Rhodotorula toruloides RHTO_02511 – Phosphatidylethanolamine-binding protein

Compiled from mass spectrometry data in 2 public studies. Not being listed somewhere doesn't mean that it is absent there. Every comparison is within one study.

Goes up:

* xylose vs glucose as sole carbon source [Rhodotorula toruloides CBS 14 cells grown in batch bioreactor cultures under nitrogen limitation]: 4.6x (n=3)
* 120 h stationary phase vs 48 h exponential phase [Rhodotorula toruloides cells grown on xylose in batch bioreactors]: 8.9x (n=3)
* 168 h late stationary phase vs 48 h exponential phase [Rhodotorula toruloides cells grown on xylose in batch bioreactors]: 11x (n=3)